Title: Caenorhabditis elegans phf-5 (PHD finger-like domain-containing protein 5A)

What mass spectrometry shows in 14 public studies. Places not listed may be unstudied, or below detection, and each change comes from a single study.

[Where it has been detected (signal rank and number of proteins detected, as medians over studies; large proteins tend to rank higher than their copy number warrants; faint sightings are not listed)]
- embryo [rank 1200 of 1900 (1 study)]
- whole animal [rank 2200 of 5000 (3 studies, 1900 to 2700)]
- gonad [rank 1600 of 2700 (1 study)]
- whole organism [rank 2200 of 4800 (4 studies, 1400 to 2600)]
- whole body [rank 2500 of 5200 (2 studies, 2200 to 2700)]
- young adult [rank 3700 of 5400 (1 study)]

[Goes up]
- adult day 10 vs adult day 5 [single whole adult Caenorhabditis elegans worms]: 1.8x (n=10)

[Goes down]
- adult day 5 vs adult day 1 [single whole adult Caenorhabditis elegans worms]: 1.5x (n=11)
- added Sip1 vs no added chaperone [insoluble fraction of lysate from non-synchronized hsp-17 deletion Caenorhabditis elegans heated at 37 °C]: 2.7x (n=4)
- cisplatin (300 ug/ml, 6 h) vs untreated [1-day-old adult Caenorhabditis elegans wild-type worms]: 1.4x (n=4)

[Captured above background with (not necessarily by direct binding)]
- UV-crosslinked vs non-crosslinked oligo(dT) capture, wild type [oligo(dT) pull-downs from young adult wild-type Caenorhabditis elegans worms]: quantified only in WT crosslinked (n=2)